SM with a 24:3 acyl chain

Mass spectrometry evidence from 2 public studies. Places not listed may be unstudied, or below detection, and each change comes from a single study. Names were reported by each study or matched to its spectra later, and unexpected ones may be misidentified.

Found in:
* epididymal adipose tissue (Mus musculus)	1 study
* cerebral cortex (Mus musculus)	1 study
* liver (Mus musculus)	1 study
* skeletal muscle (Mus musculus)	1 study

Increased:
* aged (112 weeks) vs young (8 weeks) — liver of male C57BL/6J mice — 2.1-fold (n=5)